## MKIAA1803 protein (Zfp462) in Mus musculus

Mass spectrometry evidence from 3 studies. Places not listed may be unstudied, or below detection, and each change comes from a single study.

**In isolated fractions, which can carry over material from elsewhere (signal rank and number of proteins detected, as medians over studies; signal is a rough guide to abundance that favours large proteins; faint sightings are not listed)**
embryonic stem cells, chromatin [rank 2000 of 7900 (1 study)]

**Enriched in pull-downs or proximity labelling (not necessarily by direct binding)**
Mta2-GFP pull-down vs untagged control pull-down — anti-GFP pull-downs from nuclear extracts of mouse E14 embryonic stem cells — 10-fold (n=3, technical repeats)
Mta3-FLAG pull-down vs untagged control pull-down — anti-FLAG pull-downs from nuclear extracts of mouse E14 embryonic stem cells — quantified only in Mta3 bait (n=3, technical repeats)

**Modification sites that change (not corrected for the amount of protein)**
S80 phosphorylation (Q8CD61): 32 °C vs 37 °C, both in 350 mOsm/l medium — quiescent primary lung fibroblasts from mice, grown to confluence in culture — 1.4-fold higher (n=2)